Title: Gallus gallus AARS1 Alanine--tRNA ligase

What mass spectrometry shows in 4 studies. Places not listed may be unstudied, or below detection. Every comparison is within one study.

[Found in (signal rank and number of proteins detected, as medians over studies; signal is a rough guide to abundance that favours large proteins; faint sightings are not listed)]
embryonic fibroblasts; rank 110 of 2300 (1 study)
DT40 cells; rank 240 of 4100 (1 study)
liver; rank 430 of 5300 (1 study)
brain; rank 550 of 6300 (1 study)

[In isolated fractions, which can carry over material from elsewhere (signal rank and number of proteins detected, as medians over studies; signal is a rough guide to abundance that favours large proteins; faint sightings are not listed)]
DT40 cells, chromatin; rank 820 of 4200 (1 study)